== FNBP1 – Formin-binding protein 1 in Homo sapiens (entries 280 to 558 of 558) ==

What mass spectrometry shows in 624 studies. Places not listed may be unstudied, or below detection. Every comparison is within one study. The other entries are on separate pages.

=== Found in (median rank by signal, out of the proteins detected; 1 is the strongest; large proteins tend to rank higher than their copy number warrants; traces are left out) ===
  PNT1A cells [#3000 of 5300 (1 study)]
  EA.hy926 cells [#3700 of 7900 (2 studies, 3000 to 4400)]
  neural progenitor cells [#3600 of 7500 (2 studies, 3000 to 4200)]
  A375R cells [#3100 of 5600 (1 study)]
  H1299 cells [#3600 of 7500 (2 studies, 3000 to 4200)]
  medulloblastoma tumor [#3800 of 8300 (1 study)]
  liver endothelial cells [#3800 of 8400 (1 study)]
  pancreatic stroma [#3000 of 5300 (1 study)]
  BeWo b30 cells [#2600 of 4000 (1 study)]
  Burkitt lymphoma tumor [#2900 of 4900 (1 study)]
  SW480 cells [#3600 of 7400 (6 studies, 2300 to 6100)]
  liver [#3200 of 6000 (5 studies, 2200 to 3900)]
  iPSC-derived neurons [#3600 of 7500 (4 studies, 3300 to 5700)]
  retinal pigment epithelium [#3600 of 7100 (1 study)]
  premotor cortex [#2600 of 3700 (1 study)]
  WM239A cells [#3600 of 7100 (1 study)]
  hTERT RPE-1 cells [#3700 of 7800 (2 studies, 2300 to 5200)]
  substantia nigra [#3000 of 5000 (2 studies, 2900 to 3200)]
  Panc 10.05 cells [#3100 of 5500 (1 study)]
  SaOS-2 cells [#3500 of 7000 (1 study)]
  soleus muscle [#3200 of 5800 (1 study)]
  lentoid bodies [#4000 of 8700 (1 study)]
  OVCAR-3 cells [#4000 of 8700 (2 studies, 3900 to 4100)]
  neural stem cells [#3900 of 8400 (2 studies, 3700 to 4200)]
  NCI-H292 cells [#3300 of 6000 (1 study)]
  perirhinal cortex [#3000 of 4900 (1 study)]
  temporal cortex [#3000 of 4800 (2 studies, 2900 to 3100)]
  SK-OV-3 cells [#2900 of 4400 (2 studies, 2400 to 3300)]
  THP-1 cells (Homo sapiens with Semliki Forest virus) [#3000 of 4900 (1 study)]
  lung adenocarcinoma cells [#3700 of 7100 (2 studies)]
  microglia [#3700 of 7200 (1 study)]
  HT-1080 cells [#4000 of 8500 (2 studies, 3600 to 4400)]
  induced neurons [#3800 of 7600 (3 studies, 3100 to 3900)]
  NT2-D1 cells [#3000 of 4800 (1 study)]
  LPS141 cells [#3600 of 6600 (1 study)]
  HEK293 Flp-In cells [#4000 of 8400 (1 study)]
  HCCLM3 cells [#3300 of 5800 (1 study)]
  iPSC-derived myoblasts [#3300 of 5700 (1 study)]
  dermal lymphatic endothelial cells [#3000 of 4600 (1 study)]
  HFFF2 cells (Homo sapiens with Human betaherpesvirus 5) [#3600 of 6800 (1 study)]
  A549 cells [#3800 of 7300 (13 studies, middle half 3200 to 4200)]
  hippocampus [#2800 of 4200 (3 studies, 1300 to 3500)]
  OPM-2 cells [#4000 of 8100 (1 study)]
  endothelial colony forming cells [#4000 of 8300 (1 study)]
  KURAMOCHI cells [#3100 of 5100 (1 study)]
  right atrium [#3200 of 5200 (2 studies, 2700 to 3700)]
  A549-ACE2 cells [#3500 of 6300 (1 study)]
  breast [#3600 of 6600 (2 studies, 2300 to 4900)]
  iPSC-derived cardiac cells [#3700 of 6800 (1 study)]
  T-REx-293 cells [#4200 of 8900 (1 study)]
  aortic endothelial cells [#4200 of 8600 (1 study)]
  ovarian tumor [#3800 of 7300 (3 studies, 3600 to 4800)]
  iPSC-derived cardioids [#3100 of 4600 (1 study)]
  iPSC-derived astrocytes [#3800 of 6900 (2 studies, 3200 to 4400)]
  HUVEC-CS cells [#3500 of 5900 (1 study)]
  U2OS cells [#3800 of 7000 (10 studies, middle half 3600 to 4000)]
  ARPE-19 cells [#4100 of 8300 (1 study)]
  bone marrow mesenchymal stromal cells [#3500 of 5800 (1 study)]
  trophoblast stem cells [#3300 of 5200 (2 studies, 2900 to 3700)]
  K562 cells [#4000 of 7800 (6 studies, 3000 to 4500)]
  Huh7 cells (Homo sapiens with SARS coronavirus) [#3700 of 6500 (1 study)]
  trophectoderm-like cells [#4300 of 8600 (1 study)]
  A375 cells [#4000 of 7400 (6 studies, 3400 to 4600)]
  SW1990 cells [#3900 of 7000 (1 study)]
  cerebral organoids [#4000 of 7200 (4 studies, 2700 to 4300)]
  RCC4 cells [#3700 of 6300 (1 study)]
  HEK293 cells [#4000 of 7200 (25 studies, middle half 2400 to 4500)]
  Flp-In 293 cells [#4100 of 7700 (1 study)]
  umbilical vein endothelial cells [#3500 of 5600 (2 studies, 3200 to 3800)]
  choroid plexus organoids [#3700 of 6300 (1 study)]
  BT-474 cells [#3700 of 6100 (3 studies, 3600 to 4700)]
  esophagus [#3600 of 5900 (2 studies, 3600 to 3700)]
  HEK293T cells [#4000 of 7300 (16 studies, middle half 3000 to 4400)]
  SK-MEL-2 cells [#4200 of 8000 (1 study)]
  left atrium [#3500 of 5300 (1 study)]
  CA1 region of hippocampus [#3500 of 5300 (1 study)]
  cardiac endothelial cells [#4400 of 8400 (1 study)]
  A549 cells (Homo sapiens with Influenza A virus) [#4500 of 8800 (2 studies, 4000 to 4900)]
  synovial fibroblasts [#3700 of 6000 (1 study)]
  SIG-M5 cells [#3600 of 5800 (1 study)]
  medulloblastoma [#4200 of 7700 (2 studies, 3700 to 4700)]
  Flp-In T-REx 293 cells [#4400 of 8300 (1 study)]
  iPSC-derived midbrain dopaminergic neurons [#4000 of 6800 (2 studies, 3500 to 4500)]
  aortic smooth muscle cells [#3500 of 5300 (1 study)]
  induced pluripotent stem cells [#4300 of 7900 (10 studies, middle half 3800 to 4700)]
  kidney endothelial cells [#4500 of 8500 (1 study)]
  urothelial cells (Homo sapiens with BK polyomavirus) [#4200 of 7500 (1 study)]
  HEL cells [#3600 of 5500 (1 study)]
  urothelial cells [#4200 of 7500 (1 study)]
  brain endothelial cells [#4500 of 8500 (1 study)]
  HEK293T cells (Homo sapiens with Severe acute respiratory syndrome coronavirus 2) [#3600 of 5200 (1 study)]
  cultured cancer cells [#4500 of 8300 (1 study)]
  VCaP cells [#3900 of 6300 (2 studies, 3800 to 4100)]
  cholangiocytes [#4300 of 7500 (1 study)]
  proximal tubular epithelial cells [#4000 of 6400 (1 study)]
  hepatic stellate cells [#4000 of 6400 (1 study)]
  blood outgrowth endothelial cells [#4600 of 8300 (1 study)]
  lung endothelial cells [#4600 of 8500 (1 study)]
  SW620 cells [#4300 of 7300 (2 studies)]
  293T cells (Homo sapiens with Severe acute respiratory syndrome coronavirus 2) [#4400 of 7600 (1 study)]
  SUM159PT cells [#3800 of 5600 (3 studies, 3700 to 3800)]
  HaCaT cells [#4600 of 8400 (3 studies, 1800 to 4900)]
  fibroblasts (Homo sapiens with human cytomegalovirus) [#4100 of 6600 (1 study)]
  293T cells [#4400 of 7600 (1 study)]
  vertebra bone marrow [#3800 of 5400 (1 study)]
  BJ-5ta cells [#4100 of 6400 (1 study)]
  NCI-H929 cells [#4800 of 8500 (1 study)]
  jejunal mucosa [#4200 of 6400 (1 study)]
  telencephalic organoids [#4000 of 5900 (1 study)]
  QBI-293 cells [#4300 of 7000 (1 study)]
  U-87 MG cells [#4500 of 7400 (1 study)]
  EBC-1 cells [#4400 of 7100 (1 study)]
  exocrine pancreas parenchyma [#4000 of 5900 (1 study)]
  adrenal gland [#4400 of 6900 (2 studies, 4200 to 4500)]
  left ventricle [#4300 of 6700 (2 studies, 3700 to 4900)]
  OV81.2 cells [#4500 of 7200 (1 study)]
  SK-MEL-147 cells [#4700 of 8000 (1 study)]
  granulosa cells [#4000 of 5700 (1 study)]
  HepG2 cells [#4800 of 7800 (12 studies, middle half 3500 to 5100)]
  MCF10A cells [#4700 of 7500 (2 studies, 3800 to 5600)]
  AsPC-1 cells [#4400 of 6700 (1 study)]
  placenta barrier model [#4600 of 7000 (1 study)]
  skin tumor [#4400 of 6500 (1 study)]
  prostate cancer organoids [#4600 of 7100 (1 study)]
  SU.86.86 cells [#4900 of 7900 (1 study)]
  MD55A3 cells [#4800 of 7700 (1 study)]
  TIG-3 cells [#4500 of 6700 (1 study)]
  cultured breast cell line [#4600 of 6900 (1 study)]
  HT-29 cells [#4800 of 7500 (1 study)]
  hESC-derived organoids [#4800 of 7200 (1 study)]
  pericytes (Homo sapiens with Severe acute respiratory syndrome coronavirus 2) [#4500 of 6500 (1 study)]
  prostate cancer cells [#5500 of 9600 (1 study)]
  liver metastasis [#4700 of 7000 (1 study)]
  LNCaP cells [#5700 of 8800 (1 study)]

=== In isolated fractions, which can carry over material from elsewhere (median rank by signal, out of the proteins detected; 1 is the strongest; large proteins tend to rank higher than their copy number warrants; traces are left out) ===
  Jurkat cells, extracellular vesicles [#550 of 4600 (1 study)]
  neutrophils, cytosol [#390 of 1500 (1 study)]
  C91/PL cells, virions (Homo sapiens with Human T-lymphotropic virus 1) [#610 of 2100 (1 study)]
  cerebral cortex, synaptoneurosomes [#1100 of 5400 (1 study)]
  fibroblasts, cytosol [#1500 of 6100 (1 study)]
  Huh7 cells, cytoplasm [#1500 of 5700 (1 study)]
  brain white matter, myelin [#1300 of 4600 (1 study)]
  fibroblasts, cytosol (Homo sapiens with Murine respirovirus) [#1500 of 5900 (1 study)]
  spinal cord, synaptoneurosomes [#1600 of 5500 (1 study)]

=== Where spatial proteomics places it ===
  cytosol [HEK293 cells, A549 cells]
  nucleus (UniProt gives cytoplasm and cytoskeleton) [CFBE41o- cells]

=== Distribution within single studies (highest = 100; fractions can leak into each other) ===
  haematopoietic and lymphoid cancer cell lines 100, autonomic ganglia cancer cell lines 58, pleura cancer cell lines 51, prostate cancer cell lines 50, down to upper aerodigestive tract cancer cell lines 22
  Kupffer cells 100, liver sinusoidal endothelial cells 10, hepatic stellate cells 6
  SD-1 cells 100, EOL-1 cells 53, KG-1 cells 53, OCI-AML3 cells 46, down to HEL92.1.7 cells 1
  G-361 cells 100, A375 cells 73, RPMI-7951 cells 65, SK-MEL-3 cells 61, down to SK-MEL-1 cells 40
  Jurkat cells 100, SK-N-AS cells 20, HEK293T cells 9, CAL-33 cells 7
  PH5CH hepatocytes 100, HuH-6 cells 87, Huh7 cells 70, SNU-387 cells 51, down to HLE cells 21
  Jurkat cells 100, NCI-H1975 cells 29, BLM cells 21, MCF7 cells 19, down to A431 cells 4
  PANC-1 cells 100, MIA PaCa-2 cells 97, Panc 10.05 cells 63, SW1990 cells 46, down to HPAC cells 14
  Jurkat cells 100, GAMG cells 29, MCF7 cells 22, HEK293 cells 3, down to K562 cells 1
  PH5CM-LTb1 cells 100, PH5CH-LTm cells 82, PH5CH cells 65, Huh-6 cells 57, down to HLE cells 14
  NOMO-1 cells 100, MOLM-16 cells 61, K562 cells 12

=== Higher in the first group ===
  dBET6-resistant vs parental [human A1847 ovarian cancer cells]: 1.7x (n=4)
  thalidomide-degrader-resistant vs parental [human A1847 ovarian cancer cells]: 1.5x (n=4)
  EBV infection (28 days) vs uninfected [primary B cells isolated from human peripheral blood and cultured]: 1.4x (n=3)
  7 days storage vs immediate processing, citrate tube [large extracellular vesicles isolated from blood plasma of healthy adults]: quantified only in Citrate 7 d (n=3)
  STBD1 siRNA knockdown vs control siRNA [human clear cell renal cell carcinoma (ccRCC) cell line cells]: 2.1x (n=3)
  7 h after BCR stimulation vs before stimulation [primary chronic lymphocytic leukemia B cells from peripheral blood of patients, cultured ex vivo]: 1.6x (n=6)
  12 h after BCR stimulation vs before stimulation [primary chronic lymphocytic leukemia B cells from peripheral blood of patients, cultured ex vivo]: 2.1x (n=6)
  24 h after BCR stimulation vs before stimulation [primary chronic lymphocytic leukemia B cells from peripheral blood of patients, cultured ex vivo]: 3.5x (n=6)
  48 h after BCR stimulation vs before stimulation [primary chronic lymphocytic leukemia B cells from peripheral blood of patients, cultured ex vivo]: 3.5x (n=6)
  96 h after BCR stimulation vs before stimulation [primary chronic lymphocytic leukemia B cells from peripheral blood of patients, cultured ex vivo]: 3.1x (n=6)
  30 days of differentiation vs undifferentiated stem cells [human neocortex-derived neuroepithelial stem cell cultures]: 1.8x (n=3)
  90 days of differentiation vs undifferentiated stem cells [human neocortex-derived neuroepithelial stem cell cultures]: 2.2x (n=3)
  120 days of differentiation vs undifferentiated stem cells [human neocortex-derived neuroepithelial stem cell cultures]: 2.1x (n=2)
  TM9SF2 knockdown vs non-targeting shRNA control [human H460 lung cancer cells]: 1.8x (n=3)
  day 1 vs day 0 of neuronal differentiation [H9 human embryonic stem cells differentiating into induced neurons by NGN2 induction]: 1.4x (n=2)
  day 2 vs day 0 of neuronal differentiation [H9 human embryonic stem cells differentiating into induced neurons by NGN2 induction]: 1.5x (n=2)
  IFNγ plus LPS (48 h) vs untreated [macrophages differentiated from human induced pluripotent stem cells]: 2.4x (n=3)
  IFNγ plus LPS vs IL-4 (48 h) [macrophages differentiated from human induced pluripotent stem cells]: 2.2x (n=3)
  day 7 of neuronal differentiation vs undifferentiated iPSCs [human KOLF2.1J iPSCs differentiated into neurons in culture]: 1.8x (n=5)
  day 10 of neuronal differentiation vs undifferentiated iPSCs [human KOLF2.1J iPSCs differentiated into neurons in culture]: 2.3x (n=5)
  day 14 of neuronal differentiation vs undifferentiated iPSCs [human KOLF2.1J iPSCs differentiated into neurons in culture]: 2.4x (n=5)
  day 21 of neuronal differentiation vs undifferentiated iPSCs [human KOLF2.1J iPSCs differentiated into neurons in culture]: 2.5x (n=5)
  day 28 of neuronal differentiation vs undifferentiated iPSCs [human KOLF2.1J iPSCs differentiated into neurons in culture]: 3.4x (n=5)
  apical-out suspension culture vs Matrigel culture, both in differentiation medium for 6 days [human jejunal enteroids derived from adult stem cells]: 2.2x (n=4)
  differentiation day 3 (72 h) vs proliferating myoblasts (day -1) [immortalized human KM155C25 skeletal muscle satellite cells]: 1.5x (n=3)
  differentiation day 4 (96 h) vs proliferating myoblasts (day -1) [immortalized human KM155C25 skeletal muscle satellite cells]: 1.6x (n=3)
  lymphocyte-rich hepatocellular carcinoma vs adjacent normal tissue [formalin-fixed paraffin-embedded liver tissue from patients with hepatocellular carcinoma]: 5.2x (n=13)
  10 nM R1881 vs ethanol vehicle [human LNCaP cells grown in charcoal-stripped serum medium]: 1.7x (n=3)
  tamoxifen-resistant (TAMR) vs parental, both serum-starved and unstimulated [human MCF7 breast cancer cells]: 2.1x (n=3)
  long-term estrogen-deprived (LTED) cells in their own estrogen-free medium vs parental cells in normal medium [human MCF7 breast cancer cells]: 1.5x (n=3)
  tamoxifen-resistant (TAMR) cells with 4-hydroxytamoxifen vs parental cells in normal medium [human MCF7 breast cancer cells]: 2.2x (n=3)
  Melbourne Medium vs conventional DMEM, both in 2D culture [human MDA-MB-231 breast cancer cells]: 1.5x (n=4)
  MDA-MB-231 triple-negative breast cancer cells vs non-tumorigenic MCF-10A cells [human MDA-MB-231 breast cancer cells vs human MCF-10A breast epithelial cells]: 10x (n=9)
  radioresistant vs parental (radiosensitive) [human MDA-MB-231 triple-negative breast cancer cells]: 1.7x (n=3)
  crenolanib plus HPI-1 combination vs DMSO control [human MOLM-14 acute myeloid leukemia cells]: 1.3x (n=3)
  100 nM crenolanib vs DMSO control [extracellular vesicles secreted by human MOLM-14 acute myeloid leukemia cells]: 1.5x (n=3)
  10 nM crenolanib plus 50 nM HPI-1 vs DMSO control [extracellular vesicles secreted by human MOLM-14 acute myeloid leukemia cells]: 1.5x (n=3)
  day 10 vs day 1 of differentiation, without IGF1 [primary human myotubes differentiated in culture from skeletal muscle myoblasts in serum-free medium]: 2x (n=4)
  ALKAL2 (24 h) vs untreated [human NB1 neuroblastoma cells]: 1.4x (n=2)
  day 120 vs day 40 in hSYN1::dTomato+ neurons [hSYN1::dTomato-positive cells FACS-sorted from telencephalic organoids grown from human H9 dual reporter stem cells]: 1.3x (n=3)
  DOT1L inhibitor plus EZH2 inhibitor vs DMSO [human OCI-Ly18 diffuse large B cell lymphoma cells]: quantified only in Combination (n=4)
  PC3 prostate cancer cells vs benign RWPE-1 cells, both in MEM [human PC3 prostate cancer cells vs human RWPE-1 benign prostate epithelial cells]: 1.7x (n=3)
  day 8 vs day 0 of neuronal induction, 2D culture [human ReNcell neural stem cells differentiated into neurons]: 1.5x (n=2)
  day 18 vs day 0 of neuronal induction, 2D culture [human ReNcell neural stem cells differentiated into neurons]: 1.8x (n=2)
  palbociclib alone (enlarged) vs palbociclib plus Torin1 for 6 days [human RPE1 cells arrested in G1 with palbociclib]: 1.3x (n=3)
  retinoic acid (7 days) vs vehicle [human SH-SY5Y neuroblastoma cells]: quantified only in RA 7 d (n=3)
  differentiated vs undifferentiated, wild type [human SH-SY5Y neuroblastoma cells]: 2.4x (n=3)
  FT671 vs DMSO, undifferentiated [human SH-SY5Y neuroblastoma cells]: 1.9x (n=3)
  retinoic acid then retinoic acid plus TPA in 10% FBS for 6 days vs undifferentiated [human SH-SY5Y neuroblastoma cells]: 1.7x (n=3)
  retinoic acid in 3% FBS for 6 days vs undifferentiated [human SH-SY5Y neuroblastoma cells]: 1.9x (n=3)
  retinoic acid then retinoic acid plus TPA in 3% FBS for 6 days vs undifferentiated [human SH-SY5Y neuroblastoma cells]: 1.7x (n=3)
  MZ1-resistant vs parental [human SUM159 breast cancer cells]: 2.6x (n=4)
  temozolomide for 6 days vs untreated [human U251 glioblastoma cells under continuous temozolomide treatment]: 1.5x (n=5)
  reconditioning with whole blood vs decellularized [tissue-engineered human veins]: 1.7x (n=15)

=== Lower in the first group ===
  colorectal cancer tumor vs adjacent normal tissue [colon tissue from colorectal cancer patients]: 1.8x (n=45)
  colorectal adenocarcinoma vs matched benign colonic mucosa [colorectal adenocarcinoma tissue of colorectal cancer patients vs colonic mucosa of colorectal cancer patients]: 1.7x (n=15)
  cortical organoids (IDMA medium) vs undifferentiated iPSCs [10-week cortical organoids differentiated from human induced pluripotent stem cells vs human induced pluripotent stem cells (UCLiOO017-A-1 line)]: 2x (n=3)
  cortical organoids (BrainPhys medium) vs undifferentiated iPSCs [10-week cortical organoids differentiated from human induced pluripotent stem cells vs human induced pluripotent stem cells (UCLiOO017-A-1 line)]: 4.4x (n=3)
  14 days of differentiation (PBS) vs undifferentiated [human neural stem cells differentiated in culture for 14 days vs human neural stem cells in culture]: 1.6x (n=3)
  invasive carcinoma vs FOXJ1-negative epithelium [laser-microdissected epithelial cells from human fallopian tube lesions and high-grade serous carcinoma]: 1.5x (n=6)
  cysteine-free medium vs complete medium (24 h) [human HEK293T cells]: 1.7x (n=4)
  HCMV infection (48 h) vs mock, in wild-type cells [human HFF-1 foreskin fibroblasts]: 1.9x (n=4)
  HCMV infection (72 h) vs mock, in wild-type cells [human HFF-1 foreskin fibroblasts]: 1.8x (n=4)
  HCMV infection (48 h) vs mock, in ZAP knockout cells [human HFF-1 foreskin fibroblasts]: 1.7x (n=4)
  HCMV infection (72 h) vs mock, in ZAP knockout cells [human HFF-1 foreskin fibroblasts]: 1.9x (n=4)
  Torin2 (24 h) vs DMSO [human HMC3 microglial cells]: 1.6x (n=3)
  day 17 of differentiation vs day 0 [human induced pluripotent stem cells differentiated into keratinocytes in culture]: 1.6x (n=5)
  HSV-1 (MOI 0.1, 5 days) vs mock infection [human iPSC-derived (KOLF2.1J) neurons differentiated for 21 days]: 1.7x (n=3)
  HSV-1 (MOI 1, 5 days) vs mock infection [human iPSC-derived (KOLF2.1J) neurons differentiated for 21 days]: 2.1x (n=3)
  day 17 of differentiation vs day 0 iPSCs [human Ff-I01 iPSCs differentiated into hepatocyte-like cells in 2D culture]: 2.4x (n=2)
  day 21 of differentiation vs day 0 iPSCs [human Ff-I01 iPSCs differentiated into hepatocyte-like cells in 2D culture]: 2.1x (n=3)
  imatinib-resistant ImR vs parental K562, both drug-free [human K562 chronic myeloid leukemia cells and their imatinib-resistant derivative ImR]: 2.5x (n=4)
  M2 macrophages vs monocytes [monocyte-derived myeloid cells from healthy human blood donors vs monocytes from healthy human blood donors]: 2x (n=3)
  CAF-induced MDSC vs immature dendritic cells [monocyte-derived myeloid cells from healthy human blood donors]: 2.5x (n=3)
  ALKAL2 with lorlatinib vs ALKAL2 alone, 24 h [human NB1 neuroblastoma cells]: 1.5x (n=2)
  day 59 duct-like organoids vs day 13 pancreatic progenitors [pancreatic cells differentiated in vitro from human embryonic stem cell line HUES8]: 1.7x (n=3)
  SW620 vs SW480 cells [human SW620 colorectal adenocarcinoma cells vs human SW480 colorectal adenocarcinoma cells]: 1.3x (n=3)
  PMA-differentiated M0 macrophages vs undifferentiated THP-1 monocytes [PMA-differentiated human THP-1 macrophages vs human THP-1 cells]: 2.4x (n=3)

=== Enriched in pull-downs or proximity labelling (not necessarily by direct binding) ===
  KRAS G12D PhastID pull-down vs no-bait control [PhastID proximity-labeling streptavidin pull-downs from human A549 cells]: 3.3x (n=3)
  KRAS G12V PhastID pull-down vs no-bait control [PhastID proximity-labeling streptavidin pull-downs from human A549 cells]: 2.7x (n=3)
  SETD1A IP vs IgG control IP [endogenous immunoprecipitations from human HEK293T cells]: quantified only in SETD1A IP (n=3)
  APEX2-HspB2 with equimolar HspB3 vs APEX2-NLS control [streptavidin pull-downs of biotinylated proteins from human HEK293T cells]: 2.4x (n=2)
  EV RNA-tagged pull-down vs control, 3 h co-incubation [RNA-binding protein pull-downs from human Jurkat T cells co-incubated with EVs from RBE cells]: quantified only in EV RNA 3 h (n=3)
  EV RNA-tagged pull-down vs control, 5 h co-incubation [RNA-binding protein pull-downs from human Jurkat T cells co-incubated with EVs from RBE cells]: quantified only in EV RNA 5 h (n=3)
  UltraID-MALT1 wild type vs UltraID-P2A-MALT1 control [streptavidin pull-downs of biotin-labelled proteins from MALT1-knockout Jurkat cells reconstituted with UltraID constructs]: 4.4x (n=3)
  DeltaPX-Tks5-BirA* pull-down vs BirA* alone pull-down [avidin pull-downs of biotinylated proteins from human MDA-MB-231 breast cancer cells stably expressing BirA* fusions, grown on gelatin with biotin]: quantified only in DeltaPX-Tks5-BirA* (n=2)

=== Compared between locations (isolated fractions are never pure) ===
  nucleus vs cytosol, resting cells [Homo sapiens CD4+ T cells]: 4x lower (n=3)
  membrane/organelle fraction vs cytosol, resting cells [Homo sapiens CD4+ T cells]: 2.2x lower (n=3)
  isolated cerebral vessels vs bulk cortical tissue [cortical brain tissue of healthy adult humans]: 7.3x lower (n=4)
  hepatic stellate cells vs hepatocytes [Homo sapiens]: quantified only in Stellate cells (n=3)
  HepG2 cells vs PH5CH hepatocytes [Homo sapiens]: 2.5x lower (n=3)
  HLE cells vs PH5CH hepatocytes [Homo sapiens]: 4.8x lower (n=3)
  100,000 g pellet vs 10,000 g pellet [extracellular vesicles from conditioned medium of human Jurkat cells]: 1.9x higher (n=3)
  KURAMOCHI vs NIHOVCAR3 cells [Homo sapiens]: 1.6x lower (n=6)
  low-density vs normal-density neutrophils, both from G-CSF-treated donors [Homo sapiens]: 2.2x lower (n=6)
  monocytes vs CD8+ T cells [Homo sapiens]: 1.5x lower (n=4)
  nucleus vs cytosol [human neural stem cells]: 1.7x lower (n=4)

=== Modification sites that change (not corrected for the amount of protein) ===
  K378 acetylation (Q96RU3): HDAC3 knockout with catalytically inactive HDAC3 vs wild type [human HAP1 cells]: 1.4x higher (n=3)
  S296 phosphorylation (Q96RU3): vvDD-IL2 vaccinia virus infection vs mock [human PANC-1 pancreatic carcinoma cells]: 1.6x lower (n=4)
  S296 phosphorylation (Q96RU3): okadaic acid vs untreated [human retinal pigment epithelial cells]: 2.5x lower (n=3)
  S296 phosphorylation (Q96RU3): 2 µM rosiglitazone vs solvent control [differentiated human SGBS adipocytes at day 12]: 5.7x lower (n=4)
  S296 phosphorylation (Q96RU3): differentiated adipocytes (solvent) vs preadipocytes [differentiated human SGBS adipocytes at day 12 vs human SGBS preadipocytes]: 2.4x higher (n=4)
  S296 phosphorylation (Q96RU3): DYRK1A shRNA vs scramble control, both with doxycycline for 72 h [human U251 glioblastoma cells carrying doxycycline-inducible shRNA]: 2.1x lower (n=4)
  S299 phosphorylation (Q96RU3): 14H SGK inhibitor vs DMSO, both with IGF1 [human HEK293 cells]: 1.5x higher (n=3)
  S299 phosphorylation (Q96RU3): doxycycline-induced KRAS G12D vs vehicle [human iPSC-derived alveolar epithelial type 2 cells carrying doxycycline-inducible KRAS G12D]: 1.3x higher (n=4)
  S299 phosphorylation (Q96RU3): activation for 6 h vs unstimulated [human Jurkat T cells]: 3.3x lower (n=3)
  S299 phosphorylation (Q96RU3): activation for 18 h vs unstimulated [human Jurkat T cells]: 2x lower (n=3)
  S299 phosphorylation (Q96RU3): cisplatin for 24 h vs untreated, V5 control cells [human OVCAR5 ovarian cancer cells]: 1.6x higher (n=4)
  S299 phosphorylation (Q96RU3): cisplatin for 24 h vs untreated, V5-CT45 cells [human OVCAR5 ovarian cancer cells]: 2.3x higher (n=4)
  S299 phosphorylation (Q96RU3): vvDD-IL2 vaccinia virus infection vs mock [human PANC-1 pancreatic carcinoma cells]: 1.8x lower (n=4)
  S299 phosphorylation (Q96RU3): DYRK1A knockdown (doxycycline 72 h) vs same cells without doxycycline [human U251 glioblastoma cells carrying doxycycline-inducible shRNA]: 2x lower (n=4)
  S299 phosphorylation (Q96RU3): DYRK1A shRNA vs scramble control, both with doxycycline for 72 h [human U251 glioblastoma cells carrying doxycycline-inducible shRNA]: 2.2x lower (n=4)
  S299 and/or S301 and/or S303 phosphorylation (Q96RU3): 2 µM rosiglitazone vs solvent control [differentiated human SGBS adipocytes at day 12]: 8.3x lower (n=4)
  S299 and/or S301 and/or S303 phosphorylation (Q96RU3): differentiated adipocytes (solvent) vs preadipocytes [differentiated human SGBS adipocytes at day 12 vs human SGBS preadipocytes]: 3.9x higher (n=4)
  S301 phosphorylation (Q96RU3): 30 min anti-IgM stimulation vs unstimulated, both with DMSO solvent [human BL-2 Burkitt lymphoma cells]: 1.4x lower (n=2)
  S303 phosphorylation (Q96RU3): 14H SGK inhibitor vs DMSO, both with IGF1 [human HEK293 cells]: 1.5x higher (n=3)
  S359 phosphorylation (Q96RU3): ZNF217 knockout vs wild type [human RC-K8 lymphoma cell clones]: 1.7x higher (n=4)
  S497 phosphorylation (Q96RU3): 10% serum (10 min) vs untreated [human cardiac myocytes (HCM) in culture]: 1.5x higher (n=4)
  S497 phosphorylation (Q96RU3): MRTX1257 (24 h) vs DMSO [human NCI-H358 lung cancer cells]: 1.7x lower (n=4)
  S497 phosphorylation (Q96RU3): 10% serum (10 min) vs untreated [human MIA PaCa-2 cells]: 1.6x higher (n=4)
  S497 phosphorylation (Q96RU3): 2 µM rosiglitazone vs solvent control [differentiated human SGBS adipocytes at day 12]: 3x higher (n=4)
  S497 phosphorylation (Q96RU3): differentiated adipocytes (solvent) vs preadipocytes [differentiated human SGBS adipocytes at day 12 vs human SGBS preadipocytes]: 4.3x lower (n=4)
  T294 phosphorylation (Q96RU3): 14H SGK inhibitor vs DMSO, both with IGF1 [human HEK293 cells]: 1.5x higher (n=3)